Title: pdia3.L, Protein disulfide-isomerase, Xenopus laevis

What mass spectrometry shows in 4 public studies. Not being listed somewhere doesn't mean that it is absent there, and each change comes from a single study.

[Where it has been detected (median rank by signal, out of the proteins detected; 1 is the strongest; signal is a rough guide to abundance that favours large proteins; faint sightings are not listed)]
- oocytes | #68 of 5100 (1 study)
- animal cap blastomeres | #210 of 740 (1 study)

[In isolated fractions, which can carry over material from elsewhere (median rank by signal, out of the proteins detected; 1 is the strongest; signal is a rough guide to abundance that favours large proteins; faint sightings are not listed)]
- egg extract, sucrose gradient fraction | #5 of 2000 (1 study)
- D11 blastomere, aspirated subcellular portion | #180 of 1200 (1 study)